== Peroxisomal membrane protein PEX14 (prx-14), Caenorhabditis elegans ==

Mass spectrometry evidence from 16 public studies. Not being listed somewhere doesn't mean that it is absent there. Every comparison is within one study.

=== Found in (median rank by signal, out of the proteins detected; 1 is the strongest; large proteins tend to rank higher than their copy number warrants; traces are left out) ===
intestine	rank 1000 of 2100 (1 study)
whole body	rank 2000 of 5100 (3 studies, 1700 to 2800)
larva	rank 2100 of 3300 (1 study)
young adult	rank 2700 of 5400 (1 study)
whole animal	rank 2700 of 5200 (2 studies, 2200 to 3200)
whole organism	rank 2500 of 4100 (6 studies, 1200 to 2700)

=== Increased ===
day 15 vs day 1 of adulthood, wild type [whole adult C. elegans worms]: 1.9× (n=4)

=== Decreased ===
added Sip1 vs no added chaperone [insoluble fraction of lysate from non-synchronized hsp-17 deletion Caenorhabditis elegans heated at 37 °C]: 4.1× (n=4)

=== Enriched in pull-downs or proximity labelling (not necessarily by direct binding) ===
DAF-16::TurboID pull-down vs control line pull-down, wild-type background [streptavidin pull-downs of biotinylated proteins from whole Caenorhabditis elegans animals]: quantified only in DAF-16 wild type (n=3)
DAF-16::TurboID pull-down in daf-2(e1370) vs control line pull-down [streptavidin pull-downs of biotinylated proteins from whole Caenorhabditis elegans animals]: quantified only in DAF-16 daf-2 (n=3)

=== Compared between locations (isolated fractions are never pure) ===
gonad vs intestine, single-worm tissue [Caenorhabditis elegans]: quantified only in intestine, 1 worm (n=6)
gonad vs intestine, tissue pooled from five worms [Caenorhabditis elegans]: quantified only in intestine, 5 worms (n=4)
gonad vs intestine [Caenorhabditis elegans]: quantified only in intestine (n=3)